# Sus scrofa SUCO (SUN domain containing ossification factor) [F1S7S5]

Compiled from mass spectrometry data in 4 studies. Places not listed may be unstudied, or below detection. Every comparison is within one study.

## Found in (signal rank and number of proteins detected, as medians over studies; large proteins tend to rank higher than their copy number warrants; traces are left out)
- pancreas — rank 2500 of 6500 (2 studies, 2500 to 2600)
- anterior pituitary cells — rank 2600 of 6400 (1 study)
- granulosa cells — rank 2600 of 4300 (1 study)